Dusp6, Dual specificity protein phosphatase 6 in Mus musculus [Q9DBB1]

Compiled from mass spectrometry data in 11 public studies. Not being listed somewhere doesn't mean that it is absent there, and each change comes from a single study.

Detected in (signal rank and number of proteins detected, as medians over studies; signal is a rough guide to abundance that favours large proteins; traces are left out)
• Hepa 1-6 cells — rank 2900 of 7800 (1 study)
• kidney — rank 4100 of 6800 (1 study)
• Th2 cells — rank 5000 of 7200 (1 study)

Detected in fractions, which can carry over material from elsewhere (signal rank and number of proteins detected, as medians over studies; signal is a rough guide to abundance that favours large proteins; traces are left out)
• bone marrow, cytoplasm — rank 2100 of 7300 (1 study)

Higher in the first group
• 72 h of epiblast-like cell induction vs untreated, in mouse embryonic stem cells (E14TG2a) differentiated towards epiblast-like cells: 1.8× (n=4)
• CCDC134 knockout vs control sgRen, in Hoxb8-immortalized myeloid progenitors from C57BL/6 mice differentiated into macrophages in culture: 1.5× (n=4)
• Kras G12D induction (doxycycline 24 h) vs uninduced, in mouse iKras pancreatic ductal adenocarcinoma cells: 3.6× (n=2)
• high-fat diet vs normal chow diet, in liver of mice: 1.9× (n=8)

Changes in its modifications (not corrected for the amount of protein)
• S351 phosphorylation (Q9DBB1): JAK2 V617F vs wild-type JAK2, both untreated, in mouse Ba/F3 pro-B cells expressing JAK2: quantified only in V617F untreated (n=4)
• S351 phosphorylation (Q9DBB1): quizartinib (24 h) vs untreated, in mouse Ba/F3 cells expressing FLT3-ITD with the insertion in the tyrosine kinase domain: 4× lower (n=4)
• S351 phosphorylation (Q9DBB1): 72 h of epiblast-like cell induction vs untreated, in mouse embryonic stem cells (E14TG2a) differentiated towards epiblast-like cells: quantified only in 72 h (n=4)
• S351 phosphorylation (Q9DBB1): 4OHT induction of cRAF-ErT2 (2 h) vs non-induced, both with DMSO, in Erk1-knockout, Erk2-null mouse embryonic stem cells expressing analogue-sensitive Erk2 Q103A and inducible cRAF-ErT2: 1.9× higher (n=3)